**Mus musculus Tent5a (Terminal nucleotidyltransferase 5A)**

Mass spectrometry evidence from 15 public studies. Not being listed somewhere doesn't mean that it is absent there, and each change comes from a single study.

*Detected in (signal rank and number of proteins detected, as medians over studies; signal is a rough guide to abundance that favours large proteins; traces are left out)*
MIN6 cells — no. 1700 of 8300 (1 study)
pancreatic islets — no. 2400 of 7000 (2 studies, 2300 to 2500)
peritoneal macrophages — no. 2400 of 6800 (1 study)
bone marrow-derived macrophages — no. 3900 of 6100 (1 study)
large intestine — no. 4600 of 7300 (1 study)
stomach — no. 4800 of 7100 (1 study)

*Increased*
adenine-induced chronic kidney disease vs control diet, both vehicle-treated, in tibial bone marrow of adult male C57BL/6JCrl mice: 1.7-fold (n=5)
LPS (24 h) vs untreated, wild type, in bone marrow-derived macrophages from mice: quantified only in WT LPS 24h (n=3)
LPS (10 ng/ml, 24 h) vs untreated, in bone marrow-derived macrophages differentiated in vitro with M-CSF from C57BL/6J mice: 4-fold (n=4)
FOXK1 overexpression vs empty vector, both activated with CD3/CD28 for 48 h, in primary CD4+ T cells from mice transduced with a Foxk1 vector vs primary CD4+ T cells from mice transduced with an empty vector: 1.9-fold (n=4)
LPS (100 ng/ml, 24 h) vs untrained, in macrophages differentiated in culture from mouse Hoxb8 progenitors with M-CSF: quantified only in LPS (n=4)
poly(I:C) (10 µg/ml, 24 h) vs untrained, in macrophages differentiated in culture from mouse Hoxb8 progenitors with M-CSF: quantified only in poly(I:C) (n=4)
cerulein-induced acute pancreatitis vs sham, in pancreas of mice: 4.6-fold (n=6)
hypoxia vs normoxia, wild type, in murine T cells: 3.1-fold (n=4)

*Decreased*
wild-type C. rodentium-attached cells (6 dpi) vs uninfected, in EpCAM+ colonic epithelial cells sorted from distal colon of C57BL/6 mice: 1.8-fold (n=3)
CRM12 C. rodentium-attached cells (6 dpi) vs uninfected, in EpCAM+ colonic epithelial cells sorted from distal colon of C57BL/6 mice: 2.2-fold (n=3)
wild-type Citrobacter rodentium infection vs uninfected, in intestinal epithelial cells isolated from the colon of mice: 1.5-fold (n=2)
IRE1 knockout vs wild type, in murine T cells: 2-fold (n=3)